# gntR Gluconate operon transcriptional repressor in Staphylococcus aureus [A0A0H2XGZ5]

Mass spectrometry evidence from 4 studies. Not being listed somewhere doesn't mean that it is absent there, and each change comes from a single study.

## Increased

- pooled human serum (2 h) vs RPMI 1640 medium (2 h) [Staphylococcus aureus strain BPH2760 cultured cells]: 3x (n=6)
- 6 h vs 3 h of growth [cells of Staphylococcus aureus USA300 LAC grown in TSB]: 3.6x (n=4)
- 16 h vs 3 h of growth [cells of Staphylococcus aureus USA300 LAC grown in TSB]: 3.3x (n=4)
- growth in milk vs growth on BHI [Staphylococcus aureus JE2 (MRSA) cultures grown on agar]: 1.8x (n=5)
- growth in milk vs growth on bovine serum [Staphylococcus aureus JE2 (MRSA) cultures grown on agar]: 3.2x (n=5)

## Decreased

- crizotinib (0.5x MIC, 2 h) vs untreated [S. aureus Newman cultured in TSB]: 2.1x (n=3)